Zea mays protein-synthesizing GTPase (LOC100217157)

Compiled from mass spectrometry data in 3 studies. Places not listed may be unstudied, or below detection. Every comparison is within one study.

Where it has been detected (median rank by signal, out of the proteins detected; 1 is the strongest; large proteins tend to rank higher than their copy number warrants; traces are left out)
- leaf	no. 450 of 1500 (1 study)
- root	no. 450 of 1000 (2 studies, 210 to 690)
- root (Zea mays with Herbaspirillum seropedicae)	no. 500 of 1000 (1 study)

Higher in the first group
- PEG osmotic stress vs control in sensitive line, in leaves of popcorn maize seedlings of the osmotic-sensitive inbred line 1877-3: 1.7× (n=3)